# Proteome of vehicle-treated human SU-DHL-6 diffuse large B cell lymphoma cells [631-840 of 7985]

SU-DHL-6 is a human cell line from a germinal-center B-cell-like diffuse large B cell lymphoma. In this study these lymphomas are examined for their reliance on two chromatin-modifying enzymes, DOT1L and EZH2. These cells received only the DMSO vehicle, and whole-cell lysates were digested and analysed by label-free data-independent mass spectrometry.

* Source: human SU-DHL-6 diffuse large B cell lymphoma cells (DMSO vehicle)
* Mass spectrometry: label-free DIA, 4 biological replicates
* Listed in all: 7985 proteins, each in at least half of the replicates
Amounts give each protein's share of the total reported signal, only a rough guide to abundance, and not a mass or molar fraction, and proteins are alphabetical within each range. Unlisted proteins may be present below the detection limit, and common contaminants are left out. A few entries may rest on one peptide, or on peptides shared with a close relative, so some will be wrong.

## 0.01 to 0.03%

| gene | protein id | description |
| --- | --- | --- |
| ABCE1 | P61221 | ATP-binding cassette sub-family E member 1 |
| ABHD14B | Q96IU4 | Putative protein-lysine deacylase ABHD14B |
| ACAA2 | P42765 | 3-ketoacyl-CoA thiolase, mitochondrial |
| ACADM | P11310 | Medium-chain specific acyl-CoA dehydrogenase, mitochondrial |
| ACP1 | P24666 | Low molecular weight phosphotyrosine protein phosphatase |
| ADAR | P55265 | Double-stranded RNA-specific adenosine deaminase |
| AFG2A | Q8NB90 | ATPase family gene 2 protein homolog A |
| AHSA1 | O95433 | Activator of 90 kDa heat shock protein ATPase homolog 1 |
| AK4 | P27144 | Adenylate kinase 4, mitochondrial |
| AKR1A1 | P14550 | Aldo-keto reductase family 1 member A1 |
| ALDH9A1 | P49189 | 4-trimethylaminobutyraldehyde dehydrogenase |
| ANXA7 | P20073 | Annexin A7 |
| AP2B1 | P63010 | AP-2 complex subunit beta |
| API5 | Q9BZZ5 | Apoptosis inhibitor 5 |
| ARF4 | P18085 | ADP-ribosylation factor 4 |
| ARHGAP25 | P42331 | Rho GTPase-activating protein 25 |
| ARL8B | Q9NVJ2 | ADP-ribosylation factor-like protein 8B |
| ARPC3 | O15145 | Actin-related protein 2/3 complex subunit 3 |
| ASF1B | Q9NVP2 | Histone chaperone ASF1B |
| ATAD3A | Q9NVI7 | ATPase family AAA domain-containing protein 3A |
| ATP5F1C | P36542 | ATP synthase F(1) complex subunit gamma, mitochondrial |
| ATP5F1D | P30049 | ATP synthase F(1) complex subunit delta, mitochondrial |
| ATP5PB | P24539 | ATP synthase peripheral stalk subunit b, mitochondrial |
| ATP5PO | P48047 | ATP synthase peripheral stalk subunit OSCP, mitochondrial |
| BCLAF1 | Q9NYF8 | Bcl-2-associated transcription factor 1 |
| BSG | P35613 | Basigin |
| BTF3 | P20290 | Transcription factor BTF3 |
| CAD | P27708 | Multifunctional protein CAD |
| CAPN1 | P07384 | Calpain-1 catalytic subunit |
| CAPRIN1 | Q14444 | Caprin-1 |
| CARM1 | Q86X55 | Histone-arginine methyltransferase CARM1 |
| CARS1 | P49589 | Cysteine--tRNA ligase, cytoplasmic |
| CAT | P04040 | Catalase |
| CCNDBP1 | O95273 | Cyclin-D1-binding protein 1 |
| CHORDC1 | Q9UHD1 | Cysteine and histidine-rich domain-containing protein 1 |
| CHTOP | Q9Y3Y2 | Chromatin target of PRMT1 protein |
| CIAPIN1 | Q6FI81 | Anamorsin |
| CLDND1 | Q9NY35 | Claudin domain-containing protein 1 |
| COPG1 | Q9Y678 | Coatomer subunit gamma-1 |
| CPSF6 | Q16630 | Cleavage and polyadenylation specificity factor subunit 6 |
| CRIM1 | Q9NZV1 | Cysteine-rich motor neuron 1 protein |
| CSDE1 | O75534 | Cold shock domain-containing protein E1 |
| CSE1L | P55060 | Exportin-2 |
| DDB1 | Q16531 | DNA damage-binding protein 1 |
| DDT | P30046 | D-dopachrome decarboxylase |
| DDX6 | P26196 | Probable ATP-dependent RNA helicase DDX6 |
| DHFR | P00374 | Dihydrofolate reductase |
| DHX15 | O43143 | ATP-dependent RNA helicase DHX15 |
| DLAT | P10515 | Dihydrolipoyllysine-residue acetyltransferase component of pyruvate dehydrogenase complex, mitochondrial |
| DLD | P09622 | Dihydrolipoyl dehydrogenase, mitochondrial |
| DNAJB1 | P25685 | DnaJ homolog subfamily B member 1 |
| DNMT1 | P26358 | DNA (cytosine-5)-methyltransferase 1 |
| DPP3 | Q9NY33 | Dipeptidyl peptidase 3 |
| DPYSL2 | Q16555 | Dihydropyrimidinase-related protein 2 |
| EBF1 | Q9UH73 | Transcription factor COE1 |
| ECHS1 | P30084 | Enoyl-CoA hydratase, mitochondrial |
| EDF1 | O60869 | Endothelial differentiation-related factor 1 |
| EIF3C | Q99613 | Eukaryotic translation initiation factor 3 subunit C |
| EIF3J | O75822 | Eukaryotic translation initiation factor 3 subunit J |
| EIF3K | Q9UBQ5 | Eukaryotic translation initiation factor 3 subunit K |
| EIF4E | P06730 | Eukaryotic translation initiation factor 4E |
| EIF6 | P56537 | Eukaryotic translation initiation factor 6 |
| ELAC2 | Q9BQ52 | Zinc phosphodiesterase ELAC protein 2 |
| ELOB | Q15370 | Elongin-B |
| ESD | P10768 | S-formylglutathione hydrolase |
| EWSR1 | Q01844 | RNA-binding protein EWS |
| FARSB | Q9NSD9 | Phenylalanine--tRNA ligase beta subunit |
| FASN | P49327 | Fatty acid synthase |
| FCRLA | Q7L513 | Fc receptor-like A |
| FDXR | P22570 | NADPH:adrenodoxin oxidoreductase, mitochondrial |
| FLNA | P21333 | Filamin-A |
| FTH1 | P02794 | Ferritin heavy chain |
| GALK1 | P51570 | Galactokinase |
| GARS1 | P41250 | Glycine--tRNA ligase |
| GLRX3 | O76003 | Glutaredoxin-3 |
| GLUD1 | P00367 | Glutamate dehydrogenase 1, mitochondrial |
| GMFG | O60234 | Glia maturation factor gamma |
| GOLGA3 | Q08378 | Golgin subfamily A member 3 |
| GRB2 | P62993 | Growth factor receptor-bound protein 2 |
| GRK2 | P25098 | Beta-adrenergic receptor kinase 1 |
| GTF2I | P78347 | General transcription factor II-I |
| HADHB | P55084 | Trifunctional enzyme subunit beta, mitochondrial |
| HCFC1 | P51610 | Host cell factor 1 |
| HDAC6 | Q9UBN7 | Protein deacetylase HDAC6 |
| HMOX2 | P30519 | Heme oxygenase 2 |
| HNRNPDL | O14979 | Heterogeneous nuclear ribonucleoprotein D-like |
| HNRNPH2 | P55795 | Heterogeneous nuclear ribonucleoprotein H2 |
| HNRNPUL1 | Q9BUJ2 | Heterogeneous nuclear ribonucleoprotein U-like protein 1 |
| HPRT1 | P00492 | Hypoxanthine-guanine phosphoribosyltransferase |
| HSD17B10 | Q99714 | 3-hydroxyacyl-CoA dehydrogenase type-2 |
| HSPH1 | Q92598 | Heat shock protein 105 kDa |
| HYPK | Q9NX55 | Huntingtin-interacting protein K |
| IARS1 | P41252 | Isoleucine--tRNA ligase, cytoplasmic |
| IPO4 | Q8TEX9 | Importin-4 |
| ISG15 | P05161 | Ubiquitin-like protein ISG15 |
| ITM2B | Q9Y287 | Integral membrane protein 2B |
| KARS1 | Q15046 | Lysine--tRNA ligase |
| LASP1 | Q14847 | LIM and SH3 domain protein 1 |
| LMAN1 | P49257 | Protein ERGIC-53 |
| LSM14A | Q8ND56 | Protein LSM14 homolog A |
| LTA4H | P09960 | Leukotriene A-4 hydrolase |
| MAD1L1 | Q9Y6D9 | Mitotic spindle assembly checkpoint protein MAD1 |
| MAGOH/MAGOHB | P61326 | Protein mago nashi homolog |
| MANF | P55145 | Mesencephalic astrocyte-derived neurotrophic factor |
| MCAM | P43121 | Cell surface glycoprotein MUC18 |
| MKI67 | P46013 | Proliferation marker protein Ki-67 |
| MVD | P53602 | Diphosphomevalonate decarboxylase |
| MYH10 | P35580 | Myosin-10 |
| MYL1 | P05976 | Myosin light chain 1/3, skeletal muscle isoform |
| NANS | Q9NR45 | N-acetylneuraminate-9-phosphate synthase |
| NOP58 | Q9Y2X3 | Nucleolar protein 58 |
| OXCT1 | P55809 | Succinyl-CoA:3-ketoacid coenzyme A transferase 1, mitochondrial |
| PAK2 | Q13177 | Serine/threonine-protein kinase PAK 2 |
| PCNP | Q8WW12 | PEST proteolytic signal-containing nuclear protein |
| PDCD6IP | Q8WUM4 | Programmed cell death 6-interacting protein |
| PDHA1 | P08559 | Pyruvate dehydrogenase E1 component subunit alpha, somatic form, mitochondrial |
| PFDN2 | Q9UHV9 | Prefoldin subunit 2 |
| PHF5A | Q7RTV0 | PHD finger-like domain-containing protein 5A |
| PIK3AP1 | Q6ZUJ8 | Phosphoinositide 3-kinase adapter protein 1 |
| PLCB3 | Q01970 | 1-phosphatidylinositol 4,5-bisphosphate phosphodiesterase beta-3 |
| POLD1 | P28340 | DNA polymerase delta catalytic subunit |
| PPA1 | Q15181 | Inorganic pyrophosphatase |
| PPM1G | O15355 | Protein phosphatase 1G |
| PSIP1 | O75475 | PC4 and SFRS1-interacting protein |
| PSMB10 | P40306 | Proteasome subunit beta type-10 |
| PSMB2 | P49721 | Proteasome subunit beta type-2 |
| PSMB3 | P49720 | Proteasome subunit beta type-3 |
| PSMB8 | P28062 | Proteasome subunit beta type-8 |
| PSMC2 | P35998 | 26S proteasome regulatory subunit 7 |
| PSMC3 | P17980 | 26S proteasome regulatory subunit 6A |
| PSMC4 | P43686 | 26S proteasome regulatory subunit 6B |
| PSMC6 | P62333 | 26S proteasome regulatory subunit 10B |
| PSMD1 | Q99460 | 26S proteasome non-ATPase regulatory subunit 1 |
| PSMD9 | O00233 | 26S proteasome non-ATPase regulatory subunit 9 |
| PTPN6 | P29350 | Tyrosine-protein phosphatase non-receptor type 6 |
| RAB8A | P61006 | Ras-related protein Rab-8A |
| RAC1 | P63000 | Ras-related C3 botulinum toxin substrate 1 |
| RAD23B | P54727 | UV excision repair protein RAD23 homolog B |
| RAE1 | P78406 | mRNA export factor RAE1 |
| RANGAP1 | P46060 | Ran GTPase-activating protein 1 |
| RBM4 | Q9BWF3 | RNA-binding protein 4 |
| RCC1 | P18754 | Regulator of chromosome condensation |
| RCOR3 | Q9P2K3 | REST corepressor 3 |
| RFC2 | P35250 | Replication factor C subunit 2 |
| RNF20 | Q5VTR2 | E3 ubiquitin-protein ligase BRE1A |
| RPL38 | P63173 | Large ribosomal subunit protein eL38 |
| RPN2 | P04844 | Dolichyl-diphosphooligosaccharide--protein glycosyltransferase subunit 2 |
| RPS12 | P25398 | Small ribosomal subunit protein eS12 |
| RPS27A | P62979 | Ubiquitin-ribosomal protein eS31 fusion protein |
| RRM2 | P31350 | Ribonucleoside-diphosphate reductase subunit M2 |
| SAE1 | Q9UBE0 | SUMO-activating enzyme subunit 1 |
| SAR1A | Q9NR31 | Small COPII coat GTPase SAR1A |
| SARNP | P82979 | SAP domain-containing ribonucleoprotein |
| SDHA | P31040 | Succinate dehydrogenase [ubiquinone] flavoprotein subunit, mitochondrial |
| SEC22B | O75396 | Vesicle-trafficking protein SEC22b |
| SEC61B | P60468 | Protein transport protein Sec61 subunit beta |
| SEC62 | Q99442 | Translocation protein SEC62 |
| SEPTIN2 | Q15019 | Septin-2 |
| SEPTIN9 | Q9UHD8 | Septin-9 |
| SF1 | Q15637 | Splicing factor 1 |
| SF3A3 | Q12874 | Splicing factor 3A subunit 3 |
| SF3B1 | O75533 | Splicing factor 3B subunit 1 |
| SF3B6 | Q9Y3B4 | Splicing factor 3B subunit 6 |
| SKP1 | P63208 | S-phase kinase-associated protein 1 |
| SLC22A8 | Q8TCC7 | Organic anion transporter 3 |
| SLC7A5 | Q01650 | Large neutral amino acids transporter small subunit 1 |
| SLIRP | Q9GZT3 | SRA stem-loop-interacting RNA-binding protein, mitochondrial |
| SMAP | O00193 | Small acidic protein |
| SMARCA5 | O60264 | SWI/SNF-related matrix-associated actin-dependent regulator of chromatin subfamily A member 5 |
| SMARCC2 | Q8TAQ2 | SWI/SNF complex subunit SMARCC2 |
| SNRPB2 | P08579 | U2 small nuclear ribonucleoprotein B'' |
| SNU13 | P55769 | NHP2-like protein 1 |
| SNX12 | Q9UMY4 | Sorting nexin-12 |
| SOD2 | P04179 | Superoxide dismutase [Mn], mitochondrial |
| SPTLC1 | O15269 | Serine palmitoyltransferase 1 |
| SRP9 | P49458 | Signal recognition particle 9 kDa protein |
| SRSF10 | O75494 | Serine/arginine-rich splicing factor 10 |
| SSB | P05455 | Lupus La protein |
| STT3A | P46977 | Dolichyl-diphosphooligosaccharide--protein glycosyltransferase subunit STT3A |
| TARS1 | P26639 | Threonine--tRNA ligase 1, cytoplasmic |
| TBC1D9B | Q66K14 | TBC1 domain family member 9B |
| TBCA | O75347 | Tubulin-specific chaperone A |
| TCL1A | P56279 | T-cell leukemia/lymphoma protein 1A |
| TCOF1 | Q13428 | Treacle protein |
| TIMM44 | O43615 | Mitochondrial import inner membrane translocase subunit TIM44 |
| TMED10 | P49755 | Transmembrane emp24 domain-containing protein 10 |
| TMX1 | Q9H3N1 | Thioredoxin-related transmembrane protein 1 |
| TOMM40 | O96008 | Mitochondrial import receptor subunit TOM40 homolog |
| TOP2A | P11388 | DNA topoisomerase 2-alpha |
| TPD52L2 | O43399 | Tumor protein D54 |
| TPP2 | P29144 | Tripeptidyl-peptidase 2 |
| TRA2A | Q13595 | Transformer-2 protein homolog alpha |
| TRIR | Q9BQ61 | Telomerase RNA component interacting RNase |
| TTC1 | Q99614 | Tetratricopeptide repeat protein 1 |
| TTLL12 | Q14166 | Tubulin--tyrosine ligase-like protein 12 |
| TXNDC17 | Q9BRA2 | Thioredoxin domain-containing protein 17 |
| TXNDC5 | Q8NBS9 | Thioredoxin domain-containing protein 5 |
| TXNL1 | O43396 | Thioredoxin-like protein 1 |
| UBAP2L | Q14157 | Ubiquitin-associated protein 2-like |
| UGP2 | Q16851 | UTP--glucose-1-phosphate uridylyltransferase |
| UQCC1 | Q9NVA1 | Ubiquinol-cytochrome c reductase complex assembly factor 1 |
| VARS1 | P26640 | Valine--tRNA ligase |
| VASP | P50552 | Vasodilator-stimulated phosphoprotein |
| VBP1 | P61758 | Prefoldin subunit 3 |
| VDAC3 | Q9Y277 | Non-selective voltage-gated ion channel VDAC3 |
| VPS29 | Q9UBQ0 | Vacuolar protein sorting-associated protein 29 |
| VPS35 | Q96QK1 | Vacuolar protein sorting-associated protein 35 |
| VRK1 | Q99986 | Serine/threonine-protein kinase VRK1 |
| XPO1 | O14980 | Exportin-1 |
| ZC3H15 | Q8WU90 | Zinc finger CCCH domain-containing protein 15 |